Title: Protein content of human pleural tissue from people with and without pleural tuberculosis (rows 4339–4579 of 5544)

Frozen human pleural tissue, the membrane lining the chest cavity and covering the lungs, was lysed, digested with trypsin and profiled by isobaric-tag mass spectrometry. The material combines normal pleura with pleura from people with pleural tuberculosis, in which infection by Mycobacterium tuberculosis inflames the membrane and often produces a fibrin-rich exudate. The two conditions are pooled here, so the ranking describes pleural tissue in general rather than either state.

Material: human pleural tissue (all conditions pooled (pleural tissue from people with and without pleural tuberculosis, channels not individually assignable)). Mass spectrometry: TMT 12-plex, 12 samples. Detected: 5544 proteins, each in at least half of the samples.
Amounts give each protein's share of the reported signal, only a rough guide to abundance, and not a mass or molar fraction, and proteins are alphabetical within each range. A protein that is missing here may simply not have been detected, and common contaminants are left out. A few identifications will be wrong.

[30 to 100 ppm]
Gene	Protein name
ACAD8	Isobutyryl-CoA dehydrogenase, mitochondrial
ACY1	Aminoacylase-1
ADARB1	Double-stranded RNA-specific editase 1
AFTPH	Aftiphilin
AGPAT4	1-acyl-sn-glycerol-3-phosphate acyltransferase delta
AGPAT5	1-acyl-sn-glycerol-3-phosphate acyltransferase epsilon
AGTRAP	Type-1 angiotensin II receptor-associated protein
AKAP1	A-kinase anchor protein 1, mitochondrial
ALG9	Alpha-1,2-mannosyltransferase ALG9
ANKRD13A	Ankyrin repeat domain-containing protein 13A
APBB2	Amyloid beta precursor protein binding family B member 2
APOBEC3A	DNA dC->dU-editing enzyme APOBEC-3A
APOF	Apolipoprotein F
ARHGAP15	Rho GTPase-activating protein 15
ARHGEF10	Rho guanine nucleotide exchange factor 10
ARL8A	ADP-ribosylation factor-like protein 8A
ATG2B	Autophagy-related protein 2 homolog B
ATL2	Atlastin-2
ATP6V0A2	V-type proton ATPase 116 kDa subunit a 2
AUH	Methylglutaconyl-CoA hydratase, mitochondrial
BCS1L	Mitochondrial chaperone BCS1
BLOC1S1	Biogenesis of lysosome-related organelles complex 1 subunit 1
BRCC3	Lys-63-specific deubiquitinase BRCC36
C17orf75	Protein Njmu-R1
C1orf174	UPF0688 protein C1orf174
CBFB	Core-binding factor subunit beta
CBX1	Chromobox protein homolog 1
CBX8	Chromobox protein homolog 8
CCL14	C-C motif chemokine 14
CCNT1	Cyclin-T1
CCNY	Cyclin-Y
CDC23	Cell division cycle protein 23 homolog
CDC42EP4	Cdc42 effector protein 4
CDH2	Cadherin-2
CDK7	Cyclin-dependent kinase 7
CEACAM6	Cell adhesion molecule CEACAM6
CEACAM8	Cell adhesion molecule CEACAM8
CGAS	Cyclic GMP-AMP synthase
CLPTM1L	Lipid scramblase CLPTM1L
CPNE8	Copine-8
CREBBP	CREB-binding protein
CTDNEP1	CTD nuclear envelope phosphatase 1
CTIF	CBP80/20-dependent translation initiation factor
CTR9	RNA polymerase-associated protein CTR9 homolog
CWF19L1	CWF19-like protein 1
CXCL8	Interleukin-8
DAD1	Dolichyl-diphosphooligosaccharide--protein glycosyltransferase subunit DAD1
DCUN1D5	DCN1-like protein 5
DENR	Density-regulated protein
DHRS11	Dehydrogenase/reductase SDR family member 11
DHRS7B	Dehydrogenase/reductase SDR family member 7B
DNAAF10	Dynein axonemal assembly factor 10
DNAJC2	DnaJ homolog subfamily C member 2
DNTTIP1	Deoxynucleotidyltransferase terminal-interacting protein 1
DUT	Deoxyuridine 5'-triphosphate nucleotidohydrolase, mitochondrial
EDC3	Enhancer of mRNA-decapping protein 3
EIF2B5	Translation initiation factor eIF2B subunit epsilon
ELOVL5	Very long chain fatty acid elongase 5
ELP3	Elongator complex protein 3
ESAM	Endothelial cell-selective adhesion molecule
EXT2	Exostosin-2
FAM162A	Protein FAM162A
FARP1	FERM, ARHGEF and pleckstrin domain-containing protein 1
FGD3	FYVE, RhoGEF and PH domain-containing protein 3
FIBP	Acidic fibroblast growth factor intracellular-binding protein
FMO1	Flavin-containing monooxygenase 1
FNDC1	Fibronectin type III domain-containing protein 1
GANC	Neutral alpha-glucosidase C
GDAP2	Ganglioside-induced differentiation-associated protein 2
GET4	Golgi to ER traffic protein 4 homolog
GFUS	GDP-L-fucose synthase
GLRX	Glutaredoxin-1
GNPNAT1	Glucosamine 6-phosphate N-acetyltransferase
GOLGA7	Golgin subfamily A member 7
GRWD1	Glutamate-rich WD repeat-containing protein 1
GZMM	Granzyme M
HACD2	Very-long-chain (3R)-3-hydroxyacyl-CoA dehydratase 2
HDHD5	Haloacid dehalogenase-like hydrolase domain-containing 5
HLA-DQA1	HLA class II histocompatibility antigen, DQ alpha 1 chain
HPR	Haptoglobin-related protein
HSPA12B	Heat shock 70 kDa protein 12B
IDUA	Alpha-L-iduronidase
IFFO2	Intermediate filament family orphan 2
IGFALS	Insulin-like growth factor-binding protein complex acid labile subunit
IGHV3-49	Immunoglobulin heavy variable 3-49
IGHV3-72	Immunoglobulin heavy variable 3-72
IGKV1-17	Immunoglobulin kappa variable 1-17
IGKV1-8	Immunoglobulin kappa variable 1-8
IGKV3D-15	Immunoglobulin kappa variable 3D-15
IL17RA	Interleukin-17 receptor A
IQSEC1	IQ motif and SEC7 domain-containing protein 1
IRAG2	Inositol 1,4,5-triphosphate receptor associated 2
ISCA2	Iron-sulfur cluster assembly 2 homolog, mitochondrial
ISG15	Ubiquitin-like protein ISG15
ISG20	Interferon-stimulated gene 20 kDa protein
KIF13A	Kinesin-like protein KIF13A
KPNA2	Importin subunit alpha-1
LAS1L	Ribosomal biogenesis protein LAS1L
LILRB2	Leukocyte immunoglobulin-like receptor subfamily B member 2
LRRC14	Leucine-rich repeat-containing protein 14
LRRC8A	Volume-regulated anion channel subunit LRRC8A
LSAMP	Limbic system-associated membrane protein
LSG1	Large subunit GTPase 1 homolog
LSM14B	Protein LSM14 homolog B
LYPLA2	Acyl-protein thioesterase 2
M6PR	Cation-dependent mannose-6-phosphate receptor
MAOA	Amine oxidase [flavin-containing] A
MAPK9	Mitogen-activated protein kinase 9
MCAT	Malonyl-CoA-acyl carrier protein transacylase, mitochondrial
MCEE	Methylmalonyl-CoA epimerase, mitochondrial
MCU	Calcium uniporter protein, mitochondrial
MGLL	Monoglyceride lipase
MGMT	Methylated-DNA--protein-cysteine methyltransferase
MGST3	Glutathione S-transferase 3, mitochondrial
MICU2	Calcium uptake protein 2, mitochondrial
MINK1	Misshapen-like kinase 1
MMP8	Neutrophil collagenase
MPC2	Mitochondrial pyruvate carrier 2
MPHOSPH8	M-phase phosphoprotein 8
MRPL21	Large ribosomal subunit protein bL21m
MRPL44	Large ribosomal subunit protein mL44
MRPL45	Large ribosomal subunit protein mL45
MRPL47	Large ribosomal subunit protein uL29m
MRPS12	Small ribosomal subunit protein uS12m
MRPS30	Large ribosomal subunit protein mL65
MSI2	RNA-binding protein Musashi homolog 2
MYD88	Myeloid differentiation primary response protein MyD88
MYL9	Myosin regulatory light polypeptide 9
NAGLU	Alpha-N-acetylglucosaminidase
NARS2	Asparaginyl-tRNA synthetase
NDEL1	Nuclear distribution protein nudE-like 1
NDUFB4	NADH dehydrogenase [ubiquinone] 1 beta subcomplex subunit 4
NDUFB7	NADH dehydrogenase [ubiquinone] 1 beta subcomplex subunit 7
NECAP1	Adaptin ear-binding coat-associated protein 1
NELFB	Negative elongation factor B
NXN	Nucleoredoxin
PARP12	Protein mono-ADP-ribosyltransferase PARP12
PAXX	Protein PAXX
PCBD1	Pterin-4-alpha-carbinolamine dehydratase
PCDH1	Protocadherin-1
PDLIM2	PDZ and LIM domain protein 2
PDLIM3	PDZ and LIM domain protein 3
PEF1	Peflin
PHC3	Polyhomeotic-like protein 3
PIGK	GPI-anchor transamidase
PIK3R4	Phosphoinositide 3-kinase regulatory subunit 4
PLEKHA5	Pleckstrin homology domain-containing family A member 5
PNKP	Bifunctional polynucleotide phosphatase/kinase
POM121C	Nuclear envelope pore membrane protein POM 121C
PPFIBP2	Liprin-beta-2
PPIC	Peptidyl-prolyl cis-trans isomerase C
PPP1CA	Serine/threonine-protein phosphatase PP1-alpha catalytic subunit
PPP4R2	Serine/threonine-protein phosphatase 4 regulatory subunit 2
PRAF2	PRA1 family protein 2
PRDM1	PR domain zinc finger protein 1
PRKD2	Serine/threonine-protein kinase D2
PTCD3	Small ribosomal subunit protein mS39
PTGS2	Prostaglandin G/H synthase 2
PUM3	Pumilio homolog 3
RAB11FIP5	Rab11 family-interacting protein 5
RAB1B	Ras-related protein Rab-1B
RAB39A	Ras-related protein Rab-39A
RAB44	Ras-related protein Rab-44
RABL3	Rab-like protein 3
RASSF5	Ras association domain-containing protein 5
RBMXL1	RNA binding motif protein, X-linked-like-1
RECK	Reversion-inducing cysteine-rich protein with Kazal motifs
REEP3	Receptor expression-enhancing protein 3
RELL1	RELT-like protein 1
RFC3	Replication factor C subunit 3
RGL1	Ral guanine nucleotide dissociation stimulator-like 1
RIC1	Guanine nucleotide exchange factor subunit RIC1
RILPL1	RILP-like protein 1
RIMOC1	RAB7A-interacting MON1-CCZ1 complex subunit 1
RIPK3	Receptor-interacting serine/threonine-protein kinase 3
RNASE2	Non-secretory ribonuclease
RNF13	E3 ubiquitin-protein ligase RNF13
ROR2	Tyrosine-protein kinase transmembrane receptor ROR2
RPE	Ribulose-phosphate 3-epimerase
RPL22	Large ribosomal subunit protein eL22
RPL35	Large ribosomal subunit protein uL29
RPS29	Small ribosomal subunit protein uS14
SAP30	Histone deacetylase complex subunit SAP30
SASH1	SAM and SH3 domain-containing protein 1
SCAMP2	Secretory carrier-associated membrane protein 2
SELENON	Selenoprotein N
SEPHS2	Selenide, water dikinase 2
SETX	Probable helicase senataxin
SH3BP2	SH3 domain-binding protein 2
SH3TC1	SH3 domain and tetratricopeptide repeat-containing protein 1
SIGLEC5	Sialic acid-binding Ig-like lectin 5
SLAIN2	SLAIN motif-containing protein 2
SLC30A5	Proton-coupled zinc antiporter SLC30A5
SLC39A14	Metal cation symporter ZIP14
SLIT2	Slit homolog 2 protein
SMAD5	Mothers against decapentaplegic homolog 5
SNX7	Sorting nexin-7
SPAG7	Sperm-associated antigen 7
SPATA20	Spermatogenesis-associated protein 20
SPG21	Maspardin
SRSF11	Serine/arginine-rich splicing factor 11
SRXN1	Sulfiredoxin-1
STARD3NL	STARD3 N-terminal-like protein
STOML2	Stomatin-like protein 2, mitochondrial
STRIP1	Striatin-interacting protein 1
STX6	Syntaxin-6
SYPL1	Synaptophysin-like protein 1
TANC2	Protein TANC2
TANGO2	Transport and Golgi organization protein 2 homolog
TBC1D22B	TBC1 domain family member 22B
TBC1D4	TBC1 domain family member 4
TBC1D9	TBC1 domain family member 9
TCF12	Transcription factor 12
TELO2	Telomere length regulation protein TEL2 homolog
THG1L	Probable tRNA(His) guanylyltransferase
TIMM17B	Mitochondrial import inner membrane translocase subunit Tim17-B
TMEM181	Transmembrane protein 181
TMEM205	Transmembrane protein 205
TMEM263	Transmembrane protein 263
TNFAIP8L2	Tumor necrosis factor alpha-induced protein 8-like protein 2
TOLLIP	Toll-interacting protein
TOMM22	Mitochondrial import receptor subunit TOM22 homolog
TOMM40L	Mitochondrial import receptor subunit TOM40B
TOR1B	Torsin-1B
TRABD	TraB domain-containing protein
TRIM26	Tripartite motif-containing protein 26
TRIM38	E3 ubiquitin-protein ligase TRIM38
TRIO	Triple functional domain protein
TRPM2	Transient receptor potential cation channel subfamily M member 2
TSPYL1	Testis-specific Y-encoded-like protein 1
TSSC4	U5 small nuclear ribonucleoprotein TSSC4
TXNL4A	Thioredoxin-like protein 4A
UBA5	Ubiquitin-like modifier-activating enzyme 5
UXS1	UDP-glucuronic acid decarboxylase 1
VANGL1	Vang-like protein 1
VAV2	Guanine nucleotide exchange factor VAV2
VEZT	Vezatin
VPS25	Vacuolar protein-sorting-associated protein 25
WDR91	WD repeat-containing protein 91
ZFYVE26	Zinc finger FYVE domain-containing protein 26
ZNF148	Zinc finger protein 148